# ATP-dependent RNA helicase (ddx18), Danio rerio [Q6DRL1]

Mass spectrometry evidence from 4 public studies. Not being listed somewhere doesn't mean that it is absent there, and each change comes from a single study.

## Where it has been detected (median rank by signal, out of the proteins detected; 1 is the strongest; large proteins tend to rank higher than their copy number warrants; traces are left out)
• PAC2 cells — #1300 of 6400 (1 study)
• liver — #1500 of 5200 (1 study)
• larva — #2500 of 6000 (1 study)
• larval trunk — #3300 of 5700 (1 study)

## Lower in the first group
• zebrafish PAC2 embryonic cell line cultured cells | day 28 (late stationary phase) vs day 4 (early exponential phase) | 2.2-fold (n=3)
• zebrafish PAC2 embryonic cell line cultured cells | day 18 (early stationary phase) vs day 7 (mid-exponential phase) | 2-fold (n=3)